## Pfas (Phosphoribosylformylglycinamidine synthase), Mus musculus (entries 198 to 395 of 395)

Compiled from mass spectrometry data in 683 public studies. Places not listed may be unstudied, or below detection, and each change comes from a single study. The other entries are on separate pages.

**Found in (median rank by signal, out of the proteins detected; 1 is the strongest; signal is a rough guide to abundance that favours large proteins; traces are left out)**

back skin	no. 1200 of 3600 (1 study)
cone photoreceptors	no. 680 of 1100 (1 study)
lung	no. 1600 of 5700 (18 studies, middle half 1300 to 1900)
MII oocytes	no. 1500 of 5200 (3 studies, 1400 to 1600)
cerebellum	no. 1200 of 3600 (11 studies, middle half 990 to 1400)
forepaw	no. 1200 of 3500 (1 study)
kidney	no. 1600 of 5700 (21 studies, middle half 1300 to 1900)
mammary tumor cells	no. 1100 of 2800 (2 studies, 1000 to 1200)
gonadal adipose tissue	no. 1700 of 6400 (1 study)
cecum	no. 1400 of 4200 (1 study)
colon	no. 1200 of 3400 (11 studies, middle half 1200 to 1600)
right atrium	no. 1600 of 5500 (2 studies, 1300 to 1900)
full-grown oocytes	no. 1200 of 3200 (2 studies, 990 to 1400)
bone marrow-derived macrophages	no. 1600 of 5600 (10 studies, middle half 1200 to 1800)
peritoneal mast cells	no. 1500 of 4700 (1 study)
muscle-tendon junction	no. 1300 of 3400 (1 study)
astrocytes	no. 1900 of 6800 (2 studies, 1800 to 2000)
brain	no. 1600 of 5000 (41 studies, middle half 1200 to 1800)
cerebral cortex	no. 1700 of 5600 (12 studies, middle half 1200 to 2400)
morula	no. 1300 of 3300 (3 studies, 920 to 2200)
intestine	no. 1800 of 6000 (4 studies, 990 to 3700)
liver sinusoidal endothelial cells	no. 1900 of 6500 (1 study)
lens	no. 1300 of 3100 (2 studies)
cerebrospinal fluid	no. 1200 of 2800 (1 study)
3T3-L1 adipocytes	no. 1300 of 3000 (1 study)
paw skin	no. 2000 of 6900 (2 studies, 1900 to 2100)
MIN6 cells	no. 1800 of 5600 (2 studies, 670 to 2900)
left atrium	no. 1700 of 5300 (2 studies, 1300 to 2100)
cortical projection neurons	no. 890 of 1400 (1 study)
glomerulus	no. 1700 of 5100 (4 studies, 1400 to 2300)
Hoxb8-derived macrophages	no. 1700 of 5100 (2 studies)
blood basophils	no. 1500 of 3700 (1 study)
thoracic aorta	no. 2200 of 7900 (1 study)
calvarial osteoblasts	no. 1700 of 4800 (1 study)
mast cells	no. 2000 of 6600 (1 study)
brain endothelial cells	no. 1800 of 4900 (4 studies, 960 to 2100)
hippocampus	no. 1700 of 4500 (35 studies, middle half 1400 to 1900)
liver	no. 1800 of 5100 (74 studies, middle half 1400 to 2000)
intestinal crypts	no. 1600 of 3800 (2 studies, 1400 to 1700)
bone marrow-derived dendritic cells	no. 1400 of 3200 (1 study)
kidney abscess (Mus musculus with Staphylococcus aureus)	no. 1200 of 2100 (1 study)
adipose tissue	no. 2100 of 6500 (1 study)
monocytic MDSCs	no. 1100 of 1900 (1 study)
cortical thymic epithelial cells	no. 1400 of 2900 (1 study)
colon crypt stem cells	no. 1000 of 1600 (1 study)
hippocampal slice culture	no. 1100 of 1800 (1 study)
cortex	no. 1700 of 4200 (3 studies, 960 to 1800)
primary neurons	no. 2600 of 9200 (1 study)
synovial fluid cells	no. 1500 of 3100 (1 study)
renal proximal tubule cells	no. 1200 of 2000 (1 study)
GT1-7 cells	no. 1700 of 3700 (1 study)
oocytes	no. 1700 of 3700 (3 studies, 950 to 1800)
8-cell embryo	no. 1300 of 2400 (3 studies, 840 to 1500)
macrophages	no. 2100 of 5500 (2 studies, 1800 to 2300)
Hoxb8-derived neutrophils	no. 1700 of 3900 (1 study)
blood plasma	no. 1400 of 2400 (1 study)
RAW264.7 cells (Mus musculus with Streptococcus suis)	no. 1500 of 2800 (1 study)
visceral adipose tissue	no. 2200 of 6300 (2 studies, 1400 to 3000)
hippocampal CA pyramidal cell layer	no. 1700 of 3800 (1 study)
granulosa cells	no. 1600 of 3200 (1 study)
abscess interface (Mus musculus with Staphylococcus aureus)	no. 1300 of 2200 (1 study)
cultured microglia	no. 2400 of 7000 (1 study)
striatum	no. 2200 of 5700 (7 studies, 1000 to 2900)
kidney tubules	no. 2200 of 6100 (2 studies, 2000 to 2500)
heart	no. 2000 of 4800 (12 studies, middle half 1500 to 3000)
sciatic nerve	no. 2300 of 6400 (5 studies, 1400 to 2600)
diaphragm	no. 2300 of 6100 (1 study)
dorsal root ganglion	no. 2700 of 8800 (2 studies, 2400 to 3100)
brown adipose tissue	no. 2000 of 4600 (9 studies, middle half 1700 to 2400)
KP-1 cells	no. 1800 of 3600 (1 study)
small intestine epithelium	no. 1900 of 4200 (2 studies, 1500 to 2300)
prefrontal cortex	no. 2200 of 5600 (4 studies, 1900 to 3100)
epididymal white adipose tissue	no. 2200 of 5500 (4 studies, 1600 to 2700)
right ventricle	no. 2100 of 4900 (2 studies, 1700 to 2500)
saliva	no. 1600 of 2700 (1 study)
1-cell embryo	no. 1500 of 2500 (1 study)
subcutaneous white adipose tissue	no. 2300 of 6100 (3 studies, 1600 to 2400)
hippocampal neurons	no. 2600 of 7300 (2 studies, 2200 to 3000)
splenic red pulp macrophages	no. 2400 of 6400 (1 study)
cortical GFP-negative cells	no. 1900 of 3900 (2 studies, 1700 to 2200)
muscle	no. 1800 of 3500 (1 study)
frontal cortex	no. 2400 of 5400 (2 studies, 2100 to 2600)
circle of Willis	no. 2000 of 4000 (1 study)
oocytes and preimplantation embryos	no. 1700 of 2600 (1 study)
peritoneal macrophages	no. 2700 of 6800 (1 study)
subcutaneous adipose tissue	no. 2600 of 6200 (2 studies, 2000 to 3200)
brainstem	no. 2300 of 5000 (2 studies, 2300 to 2400)
left ventricle	no. 2400 of 4900 (3 studies, 1600 to 3200)
pancreatic cancer organoids	no. 2400 of 5100 (1 study)
cortico-hippocampal neurons	no. 2100 of 3800 (1 study)
intestinal epithelial cells	no. 2900 of 7300 (1 study)
spinal cord	no. 2000 of 3300 (5 studies, 1200 to 2400)
ventral tegmental area	no. 2000 of 3200 (1 study)
skeletal muscle	no. 2500 of 5100 (4 studies, 1300 to 4500)
heart left ventricle	no. 2500 of 5000 (3 studies, 2400 to 2700)
aorta	no. 2400 of 4400 (3 studies, 1300 to 2500)
primary hepatocytes	no. 2600 of 4900 (2 studies, 2000 to 3200)
C2C12 myotubes	no. 2300 of 3800 (3 studies, 1400 to 3100)
cultured hippocampal neurons	no. 2500 of 4400 (1 study)
gastric epithelial cells	no. 2600 of 4400 (1 study)
soleus muscle	no. 3000 of 4800 (1 study)
hippocampal graft (Homo sapiens with Mus musculus)	no. 4000 of 7600 (1 study)
mammary xenograft tumor (Homo sapiens with Mus musculus)	no. 5300 of 8100 (1 study)

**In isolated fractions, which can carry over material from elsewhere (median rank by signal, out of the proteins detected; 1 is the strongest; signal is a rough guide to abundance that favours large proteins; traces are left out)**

embryonic stem cells, nucleus	no. 210 of 4200 (1 study)
bone marrow c-Kit+ cells, culture medium	no. 120 of 1000 (1 study)
embryonic stem cells, cytosol	no. 210 of 3300 (1 study)
mesothelial cells, cytosol	no. 310 of 4200 (1 study)
MIN6 cells, culture medium	no. 190 of 1100 (1 study)
embryonic fibroblasts, cytoplasm	no. 260 of 2000 (1 study)
MH-S cells, extracellular vesicles	no. 410 of 4300 (1 study)
pancreatic cancer cells, culture medium	no. 360 of 2800 (1 study)
bone marrow, cytoplasm	no. 580 of 7300 (1 study)
retina outer nuclear layer, outer nuclear layer	no. 400 of 3200 (1 study)
liver, post-nuclear supernatant	no. 570 of 3800 (1 study)
embryonic fibroblasts, membranes	no. 600 of 3700 (1 study)
hepatic stellate cells, cytosol	no. 560 of 3100 (1 study)
bone marrow neutrophils, neutrophil extracellular traps	no. 700 of 4600 (1 study)
early differentiated embryonic stem cells, chromatin	no. 690 of 4200 (1 study)
primary myoblasts, cytoplasm	no. 660 of 3800 (1 study)
pancreas, soluble fraction	no. 690 of 4000 (1 study)
embryonic stem cells, chromatin	no. 830 of 5700 (2 studies, 610 to 1000)
cancer-associated fibroblasts, culture medium	no. 640 of 3400 (1 study)
cortical cultures, culture medium (Mus musculus with Human alphaherpesvirus 1)	no. 620 of 2600 (1 study)
stem cells, chromatin	no. 800 of 4300 (1 study)
iKras PDAC cells, OOPS organic phase	no. 640 of 2600 (1 study)
8661 pancreatic cancer cells, culture medium	no. 660 of 2600 (1 study)
9091 pancreatic cancer cells, culture medium	no. 680 of 2700 (1 study)
small intestinal epithelial cells, cytosol	no. 920 of 4900 (1 study)
cortical cultures, culture medium	no. 670 of 2500 (1 study)
SCLC cells, extracellular vesicles	no. 660 of 2300 (1 study)
T-cell blasts, exosomes	no. 820 of 3500 (1 study)
epiblast stem cells, chromatin	no. 890 of 4000 (1 study)
C2C12 cells, cytoplasm	no. 1200 of 6900 (1 study)
bone marrow neutrophils, neutrophil extracellular traps (Mus musculus with SFTS virus)	no. 920 of 4200 (1 study)
cerebral cortex, cytosol	no. 1300 of 8200 (1 study)
hippocampus, cytosol	no. 1300 of 7800 (1 study)
retina photoreceptor segments, photoreceptor segments	no. 830 of 3000 (1 study)
retina, membranes	no. 1000 of 4200 (1 study)
liver, cytoplasm	no. 1800 of 6600 (1 study)
cerebral cortex, synaptoneurosomes	no. 2200 of 8600 (1 study)
bone marrow, membranes	no. 2400 of 8500 (1 study)

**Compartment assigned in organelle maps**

cytoplasm	liver

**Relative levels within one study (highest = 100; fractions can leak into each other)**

blastocyst 100, morula 30, 4-cell embryo 24, 1-cell embryo 17
thymus 100, spleen 91, lung 7, kidney 1
microglia 100, BV-2 cells 84, cultured microglia 40
bone marrow 100, spleen 93, large intestine 41, stomach 38, down to skeletal muscle 13
fractions of neural stem cells: cytosol 100, whole 48, nucleus 4
cerebellum 100, tectum 54, olfactory bulb 54, septum 49, down to frontal cortex 39
fractions of 4T1 cells: large extracellular vesicles 100, 2800 g pellet 86, blebbisomes 41, small extracellular vesicles 41, down to motile vesicles 13

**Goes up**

blastocyst vs full-grown oocyte — blastocysts from C57BL/6J female x PWK/PhJ male mice, cultured in vitro from 8-cell embryos vs full-grown oocytes of C57BL/6J female mice — 2.5x (n=2)
HFpEF model (high-fat diet plus angiotensin II, vehicle) vs sham control on chow — blood plasma of aged female C57BL/6J mice — quantified only in HFpEF vehicle (n=6)
sorafenib vs DMSO — C2C12 mouse myotubes — 1.8x (n=3)
8 weeks high-fat diet vs 8 weeks regular chow — epididymal visceral white adipose tissue of mice — 3.2x (n=5)
4 weeks high-fat diet then 4 weeks chow vs 8 weeks regular chow — epididymal visceral white adipose tissue of mice — 4.3x (n=5)
CMTR1 conditional knockout (Emx1-Cre) vs wild type — hippocampus of 10-week-old male mice — 1.5x (n=4)
Apc/Smad4 intestinal cancer cachexia vs wild-type littermates, females — liver of C57BL/6N-background mice — 1.3x (n=2)
MYC-driven hepatocellular carcinoma (MYC on) vs normal liver (MYC off) — liver of LAP-tTA/tetO-MYC mice — 3x (n=9)
old (19-21 months) vs young adult (3-4 months) — liver of mice — 1.5x (n=5)
Ndufs4 knockout vs non-targeting control — allograft tumors of mouse melanoma cells grown in C57BL/6 mice — 1.5x (n=4)
APP NL-G-F knock-in vs wild type, 6 months old — CD11b-positive microglia isolated from cerebrum of mice — 1.5x (n=3)
APP NL-G-F knock-in vs wild type, 12 months old — CD11b-positive microglia isolated from cerebrum of mice — 1.9x (n=3)
4F mini-oocytes (day 21) vs in vivo fully grown oocytes — oocyte-like cells (mini-oocytes) induced in culture from mouse embryonic stem cells vs fully grown oocytes collected from ovaries of mice — 3.1x (n=3)
8F mini-oocytes (day 21) vs in vivo fully grown oocytes — oocyte-like cells (mini-oocytes) induced in culture from mouse embryonic stem cells vs fully grown oocytes collected from ovaries of mice — 2.2x (n=3)
R6/2 vs non-carrier, both with astrocyte-targeted ZFP — striatum of mice — 3.1x (n=3)

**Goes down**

LPS + IL-4 stimulation vs naive — primary B cells from mouse lymph nodes, activated in culture — 1.6x (n=3)
wild-type C. rodentium-attached cells (6 dpi) vs uninfected — EpCAM+ colonic epithelial cells sorted from distal colon of C57BL/6 mice — 1.9x (n=3)
CRM12 C. rodentium-attached cells (6 dpi) vs uninfected — EpCAM+ colonic epithelial cells sorted from distal colon of C57BL/6 mice — 2.1x (n=3)
CYLD-deficient vs wild-type, day 3 of reprogramming — mouse embryonic fibroblasts and early iPSC colonies during reprogramming with Yamanaka factors — 2.8x (n=3)
CYLD-deficient vs wild-type, day 4 of reprogramming — mouse embryonic fibroblasts and early iPSC colonies during reprogramming with Yamanaka factors — 2.6x (n=3)
day 4 neutrophils vs day 0 progenitors, control cells — neutrophils differentiated from mouse Hoxb8 cells for 4 days vs mouse Hoxb8 cell-derived progenitors, before differentiation — 1.7x (n=3)
high-fat diet-induced obesity vs chow-fed control — inguinal white adipose tissue of adult male C57BL/6J mice — 1.7x (n=5)
wild-type Citrobacter rodentium infection vs uninfected — intestinal epithelial cells isolated from the colon of mice — 1.4x (n=2)
IgE and IL-4 vs untreated — cultured primary mouse mast cells — 1.8x (n=4)
osmotic stress (sucrose 450 mosm/L, 24 h) vs control medium, both mock transfected — mouse embryonic fibroblast (MEF) cells — 2x (n=5)
osmotic stress (sucrose 450 mosm/L, 24 h) vs control medium, both Bpgm knockdown — mouse embryonic fibroblast (MEF) cells — 2.1x (n=5)
postnatal day 5 vs day 2 — oocytes isolated from mouse ovaries — 2.5x (n=6)
ERK inhibitor (24 h) vs DMSO — primary myoblasts isolated from mouse gastrocnemius muscle and expanded in culture — 1.8x (n=3)

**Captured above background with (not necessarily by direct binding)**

wild-type bait pull-down vs control pull-down — affinity pull-downs from cultured mouse cells — 2.6x (n=3)
FLAG-Eif4a2 PTC pull-down vs empty FLAG vector — anti-FLAG pull-downs from Eif4a2-knockout mouse embryonic stem cells — 4.7x (n=3)
APEX2-CCNF biotinylation with biotin-phenol vs without biotin-phenol — streptavidin pull-downs from mouse N2a cells stably expressing myc-APEX2-CCNF — 2.7x (n=3)

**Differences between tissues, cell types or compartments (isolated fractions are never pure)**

MoVes vs small EVs — extracellular vesicles from mouse 4T1 breast cancer cells — 2.8x lower (n=3)
MoVes vs large EVs — extracellular vesicles from mouse 4T1 breast cancer cells — 8.9x lower (n=3)
isolated brain endothelial cells vs full brain tissue — Mus musculus — 1.5x lower (n=4)
cerebellum vs frontal cortex — Mus musculus — 2.3x higher (n=8)
dentate gyrus granule cells vs CA pyramidal cells — Mus musculus — 2.4x higher (n=2)
nuclear extract vs cytosolic fraction — fractions of E14 mouse embryonic stem cells — 3.8x lower (n=2)
liver vs brain — Mus musculus — 1.5x lower (n=2)
lung vs kidney — Mus musculus — 4.5x higher (n=3)
lung vs liver, ZT7 — Mus musculus nuclear extract — 6.3x higher (n=3)
nucleus vs whole cell input — mouse neural stem cells — 11x lower (n=4)
nucleus vs cytosol — mouse neural stem cells — 22x lower (n=4)
outer nuclear layer vs photoreceptor segments, in control mice — Mus musculus — 2.5x higher (n=6)
right atrium vs right ventricle — heart tissue of mice — 1.5x higher (n=3)
epithelial cell-enriched fraction vs whole jejunum tissue — Mus musculus — 2.2x lower (n=9)
TIS vs parental cell lysate — Mus musculus T-cell blasts — 4.8x lower (n=3)
exosomes vs parental cell lysate — Mus musculus T-cell blasts — 4.9x lower (n=3)
TIS vs parental cell lysate — Mus musculus T-cell blasts — 55x lower (n=3)

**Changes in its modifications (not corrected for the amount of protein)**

T619 phosphorylation (Q5SUR0): day 3 vs day 1 after plating, Erk1 R84H — mouse NIH3T3 cell clones stably expressing human Erk1 — 3.8x higher (n=3)